## Proteome of the whole chicken embryo brain at embryonic day 14 (vehicle-injected controls) [1-261 of 6287]

Whole brains were taken from chicken embryos on day 14 of incubation. The embryos had received a vehicle injection of phosphate-buffered saline with 1% ethanol into the yolk sac on day 6. They served as controls in a study of how corticosterone, the main avian stress glucocorticoid, affects brain development. At this stage the chick brain is still growing axons, and myelination is only beginning.

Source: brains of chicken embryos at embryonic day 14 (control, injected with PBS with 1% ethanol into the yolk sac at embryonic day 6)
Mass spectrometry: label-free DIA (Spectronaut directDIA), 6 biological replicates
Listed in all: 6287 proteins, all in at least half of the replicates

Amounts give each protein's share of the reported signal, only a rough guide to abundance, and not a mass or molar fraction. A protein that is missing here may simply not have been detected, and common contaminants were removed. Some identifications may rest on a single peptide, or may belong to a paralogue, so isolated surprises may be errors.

| rank | symbol | name | amount (%) | found in |
| --- | --- | --- | --- | --- |
| 1 | LOC100859737 | Tubulin alpha chain | 3.9 | 6/6 |
| 2 | P32882 | Tubulin beta-2 chain | 2.7 | 6/6 |
| 3 | H2A-IX | Histone H2A-IV | 1.2 | 6/6 |
| 4 | HBB | Hemoglobin subunit beta | 1.1 | 6/6 |
| 5 | EEF1A | Elongation factor 1-alpha 1 | 1.1 | 6/6 |
| 6 | HBE | Hemoglobin subunit epsilon | 1.1 | 6/6 |
| 7 | CRMP2A | Collapsin response mediator protein-2A | 0.9 | 6/6 |
| 8 | GAPDH | Glyceraldehyde-3-phosphate dehydrogenase | 0.88 | 6/6 |
| 9 | HBAD | Hemoglobin subunit alpha-D | 0.87 | 6/6 |
| 10 | PPIA | Peptidyl-prolyl cis-trans isomerase | 0.82 | 6/6 |
| 11 | TUBA5 | Tubulin alpha chain | 0.81 | 6/6 |
| 12 | TWF1 | Twinfilin actin binding protein 1 | 0.72 | 6/6 |
| 13 | STMN1 | Stathmin | 0.69 | 6/6 |
| 14 | TUBB6 | Tubulin beta-5 chain | 0.65 | 6/6 |
| 15 | FABP7 | Fatty acid-binding protein, brain | 0.59 | 6/6 |
| 16 | ACTB | Actin, cytoplasmic 1 | 0.58 | 6/6 |
| 17 | P09206 | Tubulin beta-3 chain | 0.56 | 6/6 |
| 18 | YWHAQ | 14-3-3 protein theta | 0.51 | 6/6 |
| 19 | P09244 | Tubulin beta-7 chain | 0.51 | 6/6 |
| 20 | HSPA8 | Heat shock 70kDa protein 8 | 0.49 | 6/6 |
| 21 | HSP90AA1 | Heat shock protein HSP 90-alpha | 0.45 | 6/6 |
| 22 | HBAA | Hemoglobin subunit alpha-A | 0.44 | 6/6 |
| 23 | VIM | Vimentin | 0.44 | 6/6 |
| 24 | CALM | Calmodulin | 0.42 | 6/6 |
| 25 | PRDX1 | Peroxiredoxin-1 | 0.42 | 6/6 |
| 26 | YWHAZ | 14-3-3 protein zeta | 0.4 | 6/6 |
| 27 | APOA1 | Apolipoprotein A-I | 0.39 | 6/6 |
| 28 | YWHAE | 14-3-3 protein epsilon | 0.39 | 6/6 |
| 29 | H4-I/H4-VIII | Histone H4 | 0.38 | 6/6 |
| 30 | CKB | Creatine kinase B-type | 0.38 | 6/6 |
| 31 | H2B-I/H2B-V | Histone H2B 1/2/3/4/6 | 0.37 | 6/6 |
| 32 | ATP5F1AZ | ATP synthase subunit alpha | 0.37 | 6/6 |
| 33 | ALDOC | Fructose-bisphosphate aldolase | 0.36 | 6/6 |
| 34 | DSTN | Destrin, actin depolymerizing factor | 0.36 | 6/6 |
| 35 | LOC107053190 | Dihydropyrimidinase like 5 | 0.35 | 6/6 |
| 36 | ALB | Albumin | 0.35 | 6/6 |
| 37 | CRMP1A | Collapsin response mediator protein 1 | 0.35 | 6/6 |
| 38 | TTR | Transthyretin | 0.34 | 6/6 |
| 39 | SLC25A5 | ADP/ATP translocase | 0.34 | 6/6 |
| 40 | LDHB | L-lactate dehydrogenase B chain | 0.33 | 6/6 |
| 41 | GAP43 | Neuromodulin | 0.32 | 6/6 |
| 42 | UCHL1 | Ubiquitin carboxyl-terminal hydrolase | 0.32 | 6/6 |
| 43 | MARCKS | Myristoylated alanine-rich C-kinase substrate | 0.32 | 6/6 |
| 44 | DPYSL3 | Dihydropyrimidinase like 3 | 0.31 | 6/6 |
| 45 | YWHAG | Tyrosine 3-monooxygenase/tryptophan 5-monooxygenase activation protein gamma | 0.31 | 6/6 |
| 46 | ATP1A1 | Sodium/potassium-transporting ATPase subunit alpha | 0.3 | 6/6 |
| 47 | BASP1 | Brain acid soluble protein 1 homolog | 0.29 | 6/6 |
| 48 | H3-IX | Histone H3.3 | 0.29 | 6/6 |
| 49 | SSSCA1 | Sjoegren syndrome/scleroderma autoantigen 1 | 0.29 | 6/6 |
| 50 | FSCN1 | Fascin | 0.28 | 6/6 |
| 51 | EEF2 | Eukaryotic translation elongation factor 2 | 0.26 | 6/6 |
| 52 | GDI1 | Rab GDP dissociation inhibitor | 0.26 | 6/6 |
| 53 | GNB1 | G protein subunit beta 1 | 0.26 | 6/6 |
| 54 | SLC25A4 | ADP/ATP translocase | 0.25 | 6/6 |
| 55 | NEFL | Neurofilament light chain | 0.24 | 6/6 |
| 56 | CS | Citrate synthase | 0.23 | 6/6 |
| 57 | MDH2 | Malate dehydrogenase | 0.23 | 6/6 |
| 58 | TPI1 | Triosephosphate isomerase | 0.22 | 6/6 |
| 59 | MAP2 | Microtubule-associated protein | 0.22 | 6/6 |
| 60 | ATP5B | ATP synthase subunit beta | 0.21 | 6/6 |
| 61 | ENO1 | phosphopyruvate hydratase | 0.21 | 6/6 |
| 62 | ARF5 | ADP-ribosylation factor | 0.2 | 6/6 |
| 63 | cRac1B | small monomeric GTPase | 0.2 | 6/6 |
| 64 | NCAM1 | Neural cell adhesion molecule 1 | 0.2 | 6/6 |
| 65 | HNRNPA2B1 | Heteroous nuclear ribonucleoprotein A2/B1 | 0.2 | 6/6 |
| 66 | HNRNPK | Heterogeneous nuclear ribonucleoprotein K | 0.2 | 6/6 |
| 67 | EIF4A2 | Eukaryotic initiation factor 4A-II | 0.19 | 6/6 |
| 68 | O57535 | Nucleoside diphosphate kinase | 0.19 | 6/6 |
| 69 | ATP1A3 | Sodium/potassium-transporting ATPase subunit alpha-3 | 0.19 | 6/6 |
| 70 | RPS27A | Ubiquitin-ribosomal protein eS31 fusion protein | 0.18 | 6/6 |
| 71 | HSPE1 | 10 kDa heat shock protein, mitochondrial | 0.18 | 6/6 |
| 72 | MDH1 | Malate dehydrogenase, cytoplasmic | 0.18 | 6/6 |
| 73 | P09203 | Tubulin beta-1 chain | 0.18 | 6/6 |
| 74 | NRXN1 | Neurexin-1 | 0.17 | 6/6 |
| 75 | MAP1B | Microtubule associated protein 1B | 0.17 | 6/6 |
| 76 | DCX | Doublecortin | 0.16 | 6/6 |
| 77 | YWHAH | Tyrosine 3-monooxygenase/tryptophan 5-monooxygenase activation protein eta | 0.16 | 6/6 |
| 78 | IDH1 | Isocitrate dehydrogenase | 0.16 | 6/6 |
| 79 | DDX43 | RNA helicase | 0.16 | 6/6 |
| 80 | YWHAB | 14-3-3 protein beta/alpha | 0.15 | 6/6 |
| 81 | UBE2N | Ubiquitin conjugating enzyme E2 N | 0.15 | 6/6 |
| 82 | P09652 | Tubulin beta-4 chain | 0.15 | 6/6 |
| 83 | MAPRE1 | Microtubule-associated protein RP/EB family member 1 | 0.15 | 6/6 |
| 84 | SRSF1 | Serine/arginine-rich splicing factor 1 | 0.15 | 6/6 |
| 85 | CLTC | Clathrin heavy chain | 0.15 | 6/6 |
| 86 | GNAO1 | G protein subunit alpha o1 | 0.14 | 6/6 |
| 87 | RAN | GTP-binding nuclear protein Ran | 0.14 | 6/6 |
| 88 | NPM1 | Nucleophosmin | 0.14 | 6/6 |
| 89 | CALR | Calreticulin | 0.13 | 6/6 |
| 90 | SERPINB14 | Ovalbumin | 0.13 | 6/6 |
| 91 | FABP3 | Fatty acid binding protein 3 | 0.13 | 6/6 |
| 92 | MAPT | Microtubule-associated protein | 0.13 | 6/6 |
| 93 | PCBP2 | Poly(rC) binding protein 2 | 0.13 | 6/6 |
| 94 | CFL2 | Cofilin-2 | 0.13 | 6/6 |
| 95 | LOC430766 | Transitional endoplasmic reticulum ATPase | 0.13 | 6/6 |
| 96 | AFP | Alpha fetoprotein | 0.13 | 6/6 |
| 97 | RTN4 | Reticulon | 0.13 | 6/6 |
| 98 | RPSA | Small ribosomal subunit protein uS2 | 0.13 | 6/6 |
| 99 | HN1 | Hematological and neurological expressed 1 | 0.13 | 6/6 |
| 100 | tcp-1 | T-complex protein 1 subunit delta | 0.12 | 6/6 |
| 101 | TPM1 | Tropomyosin alpha-1 chain | 0.12 | 6/6 |
| 102 | GOT2 | Aspartate aminotransferase | 0.12 | 6/6 |
| 103 | PAFAH1B2 | Platelet activating factor acetylhydrolase 1b catalytic subunit 2 | 0.12 | 6/6 |
| 104 | HSPD1 | 60 kDa heat shock protein, mitochondrial | 0.12 | 6/6 |
| 105 | TMSB4X | Thymosin beta 4, X-linked | 0.12 | 6/6 |
| 106 | CCT3 | T-complex protein 1 subunit gamma | 0.12 | 6/6 |
| 107 | PEBP1 | Phosphatidylethanolamine binding protein 1 | 0.12 | 6/6 |
| 108 | ENO2 | phosphopyruvate hydratase | 0.12 | 6/6 |
| 109 | PDIA3 | Protein disulfide-isomerase A3 | 0.12 | 6/6 |
| 110 | VDAC2 | Voltage dependent anion channel 2 | 0.12 | 6/6 |
| 111 | STXBP1 | Syntaxin binding protein 1 | 0.12 | 6/6 |
| 112 | RACK1 | Small ribosomal subunit protein RACK1 | 0.12 | 6/6 |
| 113 | DNM1 | dynamin GTPase | 0.11 | 6/6 |
| 114 | CLTCL1 | Clathrin heavy chain | 0.11 | 6/6 |
| 115 | RPS3 | DNA-(apurinic or apyrimidinic site) lyase | 0.11 | 6/6 |
| 116 | PTMA | Uncharacterized protein | 0.11 | 6/6 |
| 117 | HSP90B1 | Heat shock protein 90 beta family member 1 | 0.11 | 6/6 |
| 118 | VSNL1 | Visinin-like protein 1 | 0.11 | 6/6 |
| 119 | AK1 | Adenylate kinase isoenzyme 1 | 0.11 | 6/6 |
| 120 | DDX17 | DEAD-box helicase 17 | 0.11 | 6/6 |
| 121 | P01038 | Cystatin | 0.11 | 6/6 |
| 122 | COX6C | Cytochrome c oxidase subunit 6C | 0.11 | 6/6 |
| 123 | HNRNPAB | Heteroous nuclear ribonucleoprotein A/B | 0.11 | 6/6 |
| 124 | DDX39B | Spliceosome RNA helicase DDX39B | 0.11 | 6/6 |
| 125 | PTGES3 | Prostaglandin E synthase 3 | 0.11 | 6/6 |
| 126 | CCT8 | T-complex protein 1 subunit theta | 0.11 | 6/6 |
| 127 | A0A8V0X8H8 | Eukaryotic translation elongation factor 1 gamma | 0.1 | 6/6 |
| 128 | GNB4 | G protein subunit beta 4 | 0.1 | 6/6 |
| 129 | CNTN1 | Contactin-1 | 0.1 | 6/6 |
| 130 | HSPA5 | Endoplasmic reticulum chaperone BiP | 0.1 | 6/6 |
| 131 | TCP1 | T-complex protein 1 subunit alpha | 0.1 | 6/6 |
| 132 | HK1 | hexokinase | 0.1 | 6/6 |
| 133 | WDR45 | WD repeat domain 45 | 0.1 | 6/6 |
| 134 | SLC37A4 | Small ribosomal subunit protein eS25 | 0.1 | 6/6 |
| 135 | P02789 | Ovotransferrin | 0.1 | 6/6 |
| 136 | RAB11A | Ras-related protein Rab-11A | 0.1 | 6/6 |
| 137 | ATP1B1 | Sodium/potassium-transporting ATPase subunit beta | 0.099 | 6/6 |
| 138 | NCL | Nucleolin | 0.098 | 6/6 |
| 139 | LDHA | L-lactate dehydrogenase | 0.098 | 6/6 |
| 140 | RPS15A | Small ribosomal subunit protein uS8 | 0.098 | 6/6 |
| 141 | P02007 | Hemoglobin subunit pi | 0.097 | 6/6 |
| 142 | ACO2 | Aconitase 2 | 0.096 | 6/6 |
| 143 | SRSF3 | Serine and arginine rich splicing factor 3 | 0.096 | 6/6 |
| 144 | PGK | Phosphoglycerate kinase | 0.095 | 6/6 |
| 145 | ESYT1 | Extended synaptotagmin 1 | 0.095 | 6/6 |
| 146 | RPLP2 | Large ribosomal subunit protein P2 | 0.095 | 6/6 |
| 147 | CAP1 | Adenylyl cyclase-associated protein | 0.095 | 6/6 |
| 148 | NEFM | Neurofilament, medium polypeptide | 0.095 | 6/6 |
| 149 | HNRNPA3 | Heterogeneous nuclear ribonucleoprotein A3 | 0.094 | 6/6 |
| 150 | ADAMTS2 | ADAM metallopeptidase with thrombospondin type 1 motif 2 | 0.094 | 6/6 |
| 151 | F1NKG5 | dimethylargininase | 0.094 | 6/6 |
| 152 | CCT2 | T-complex protein 1 subunit beta | 0.094 | 6/6 |
| 153 | VAT1 | Vesicle amine transport 1 | 0.092 | 6/6 |
| 154 | YBX1 | Y-box-binding protein 1 | 0.092 | 6/6 |
| 155 | GNG2 | Guanine nucleotide-binding protein subunit gamma | 0.091 | 6/6 |
| 156 | LOC107050559 | Fructose-bisphosphate aldolase | 0.091 | 6/6 |
| 157 | SET | SET nuclear proto-onco | 0.09 | 6/6 |
| 158 | HNRNPR | Heteroous nuclear ribonucleoprotein R | 0.09 | 6/6 |
| 159 | NCALD | Neurocalcin-delta | 0.09 | 6/6 |
| 160 | IDH2 | Isocitrate dehydrogenase | 0.09 | 6/6 |
| 161 | LMNB2 | Lamin B2 | 0.089 | 6/6 |
| 162 | ATP1A2 | Sodium/potassium-transporting ATPase subunit alpha-2 | 0.089 | 6/6 |
| 163 | CKMT1B | creatine kinase | 0.089 | 6/6 |
| 164 | FABP5 | Fatty acid binding protein 5 | 0.088 | 6/6 |
| 165 | RTN1 | Reticulon | 0.088 | 6/6 |
| 166 | ARF4 | ADP-ribosylation factor | 0.088 | 6/6 |
| 167 | RDX | Radixin | 0.087 | 6/6 |
| 168 | SNRPD3 | Small nuclear ribonucleoprotein Sm D3 | 0.087 | 6/6 |
| 169 | RAB7A | RAB7A, member RAS oncogene family | 0.087 | 6/6 |
| 170 | DBN1 | Drebrin | 0.086 | 6/6 |
| 171 | SPTAN1 | Spectrin alpha, non-erythrocytic 1 | 0.086 | 6/6 |
| 172 | LOC100859645 | glutathione transferase | 0.086 | 6/6 |
| 173 | EEF1D | Eukaryotic translation elongation factor 1 delta | 0.085 | 6/6 |
| 174 | MARCKSL1 | MARCKS like 1 | 0.084 | 6/6 |
| 175 | DCLK1 | Doublecortin like kinase 1 | 0.083 | 6/6 |
| 176 | ATP6V0A1 | V-type proton ATPase subunit a | 0.083 | 6/6 |
| 177 | GPM6A | Glycoprotein M6A | 0.082 | 6/6 |
| 178 | SPTBN1 | Spectrin beta chain | 0.081 | 6/6 |
| 179 | PABPC1 | Polyadenylate-binding protein | 0.081 | 6/6 |
| 180 | RPS2 | Small ribosomal subunit protein uS5 | 0.08 | 6/6 |
| 181 | VDAC3 | Voltage-dependent anion-selective channel protein 3 | 0.08 | 6/6 |
| 182 | LSAMP | Limbic system-associated membrane protein | 0.08 | 6/6 |
| 183 | ARF1 | ADP-ribosylation factor | 0.08 | 6/6 |
| 184 | RPS16 | Ribosomal protein S16 | 0.08 | 6/6 |
| 185 | COX5A | Cytochrome c oxidase subunit 5A, mitochondrial | 0.079 | 6/6 |
| 186 | CLTA | Clathrin light chain | 0.079 | 6/6 |
| 187 | MYL12A | Myosin regulatory light chain 2, smooth muscle minor isoform | 0.078 | 6/6 |
| 188 | NCAN | Neurocan | 0.078 | 6/6 |
| 189 | PFN2 | Profilin | 0.078 | 6/6 |
| 190 | RPS12 | Small ribosomal subunit protein eS12 | 0.078 | 6/6 |
| 191 | Q08393 | Glutathione S-transferase | 0.077 | 6/6 |
| 192 | KHSRP | Far upstream element-binding protein 2 | 0.076 | 6/6 |
| 193 | RPLP0 | Large ribosomal subunit protein uL10 | 0.076 | 6/6 |
| 194 | ACTR3 | Actin-related protein 3 | 0.076 | 6/6 |
| 195 | ACTA2 | Actin, aortic smooth muscle | 0.076 | 5/6 |
| 196 | SLC25A3 | Solute carrier family 25 member 3 | 0.076 | 6/6 |
| 197 | ATP6V1B2 | Vacuolar proton pump subunit B | 0.076 | 6/6 |
| 198 | ATP5H | ATP synthase subunit d, mitochondrial | 0.076 | 6/6 |
| 199 | GNAI2 | Guanine nucleotide-binding protein G(i) subunit alpha-2 | 0.075 | 6/6 |
| 200 | GATD3AL1 | Putative glutamine amidotransferase like class 1 domain containing 3A-like1 | 0.075 | 6/6 |
| 201 | PPP3CA | Serine/threonine-protein phosphatase | 0.075 | 6/6 |
| 202 | MAPRE2 | Microtubule-associated protein RP/EB family member 2 | 0.075 | 6/6 |
| 203 | RAB5A | RAB5A, member RAS onco family | 0.075 | 6/6 |
| 204 | RPL11 | Large ribosomal subunit protein uL5 | 0.075 | 6/6 |
| 205 | PFKP | ATP-dependent 6-phosphofructokinase | 0.075 | 6/6 |
| 206 | HNRNPH1 | Heteroous nuclear ribonucleoprotein H1 | 0.074 | 6/6 |
| 207 | CCT5 | T-complex protein 1 subunit epsilon | 0.074 | 6/6 |
| 208 | CCT6 | T-complex protein 1 subunit zeta | 0.074 | 6/6 |
| 209 | NPEPPS | Aminopeptidase | 0.073 | 6/6 |
| 210 | MATR3 | Matrin 3 | 0.073 | 6/6 |
| 211 | ATP5O | ATP synthase subunit O, mitochondrial | 0.073 | 6/6 |
| 212 | TXN | Thioredoxin | 0.073 | 6/6 |
| 213 | CDC42 | Cell division control protein 42 homolog | 0.073 | 6/6 |
| 214 | UBE2V1 | Ubiquitin-conjugating enzyme E2 variant 1 | 0.072 | 6/6 |
| 215 | NDUFA4 | NDUFA4, mitochondrial complex associated | 0.072 | 6/6 |
| 216 | CAPZB | F-actin-capping protein subunit beta isoforms 1 and 2 | 0.072 | 6/6 |
| 217 | SNAP25 | Synaptosomal-associated protein 25 | 0.072 | 6/6 |
| 218 | NSF | Vesicle-fusing ATPase | 0.071 | 6/6 |
| 219 | MAP1LC3A | Microtubule associated protein 1 light chain 3 alpha | 0.071 | 6/6 |
| 220 | CRMP1 | Collapsin response mediator protein 1 | 0.071 | 6/6 |
| 221 | BDH1A | 3-hydroxybutyrate dehydrogenase 1A | 0.07 | 6/6 |
| 222 | PRDX6 | Peroxiredoxin-6 | 0.07 | 6/6 |
| 223 | RBM3 | RNA binding motif (RNP1, RRM) protein 3 | 0.07 | 6/6 |
| 224 | AKR1B1 | Aldo-keto reductase family 1, member B10 (aldose reductase) | 0.07 | 6/6 |
| 225 | FASN | Fatty acid synthase | 0.07 | 6/6 |
| 226 | WDR1 | WD repeat-containing protein 1 | 0.069 | 6/6 |
| 227 | RHOC | Rho-related GTP-binding protein RhoC | 0.069 | 6/6 |
| 228 | UPF2 | UPF2 regulator of nonsense mediated mRNA decay | 0.069 | 6/6 |
| 229 | HSP90AB1 | Heat shock cognate protein HSP 90-beta | 0.069 | 6/6 |
| 230 | RPL27A | Large ribosomal subunit protein uL15 | 0.068 | 6/6 |
| 231 | MAP1A | Microtubule associated protein 1A | 0.068 | 6/6 |
| 232 | RPS10 | Ribosomal protein S10 | 0.068 | 6/6 |
| 233 | SLC25A6 | ADP/ATP translocase | 0.068 | 6/6 |
| 234 | FUBP1 | Far upstream element binding protein 1 | 0.067 | 6/6 |
| 235 | RUFY3 | RUN and FYVE domain containing 3 | 0.067 | 6/6 |
| 236 | RAB6A | Ras-related protein Rab-6A | 0.067 | 6/6 |
| 237 | MIM1 | Myeloid protein 1 | 0.067 | 6/6 |
| 238 | GSK3A | [tau protein] kinase | 0.066 | 6/6 |
| 239 | PDIA6 | Protein disulfide-isomerase A6 | 0.066 | 6/6 |
| 240 | RPL12 | Large ribosomal subunit protein uL11 | 0.066 | 6/6 |
| 241 | PPP2CA | Serine/threonine-protein phosphatase 2A catalytic subunit alpha isoform | 0.066 | 6/6 |
| 242 | ATP5L | ATP synthase subunit | 0.066 | 6/6 |
| 243 | RBMXL1 | RNA binding motif protein, X-linked like 1 | 0.065 | 6/6 |
| 244 | A0A8V0ZNK1 | Internexin neuronal intermediate filament protein alpha | 0.065 | 6/6 |
| 245 | RAB11B | RAB11B, member RAS onco family | 0.064 | 6/6 |
| 246 | RPS14 | Ribosomal protein S14 | 0.064 | 6/6 |
| 247 | STIP1 | Stress induced phosphoprotein 1 | 0.064 | 6/6 |
| 248 | AP2A2 | AP-2 complex subunit alpha | 0.064 | 6/6 |
| 249 | COX4I1 | Cytochrome c oxidase subunit 4 | 0.064 | 6/6 |
| 250 | GSTM2 | Glutathione S-transferase 2 | 0.064 | 6/6 |
| 251 | MAP1S | Microtubule associated protein 1S | 0.064 | 6/6 |
| 252 | H2B-VII | Histone H2B 7 | 0.064 | 6/6 |
| 253 | RAP1GDS1 | Rap1 GTPase-GDP dissociation stimulator 1 | 0.063 | 6/6 |
| 254 | MACROH2A1 | Core histone macro-H2A.1 | 0.063 | 6/6 |
| 255 | EEF1B2 | Elongation factor 1-beta | 0.063 | 6/6 |
| 256 | ATP1B3 | Sodium/potassium-transporting ATPase subunit beta-3 | 0.063 | 6/6 |
| 257 | SNCB | Beta-synuclein | 0.063 | 6/6 |
| 258 | SRSF7L | Serine and arginine rich splicing factor 7 like | 0.063 | 6/6 |
| 259 | HNRNPH3 | Heteroous nuclear ribonucleoprotein H3 | 0.063 | 6/6 |
| 260 | VAPA | VAMP associated protein A | 0.062 | 6/6 |
| 261 | ANXA5 | Annexin A5 | 0.062 | 6/6 |

Tubulins dominate the top, alongside proteins of growing axons and immature neurons such as collapsin response mediator proteins, stathmin, neuromodulin (GAP43), BASP1 and dihydropyrimidinase-like proteins, as well as the radial glia marker FABP7. This fits a brain that is still developing. Several haemoglobin chains, including embryonic epsilon, plus albumin and apolipoprotein A-I, rank highly; they reflect blood in the unperfused tissue, and transthyretin may partly come from the choroid plexus.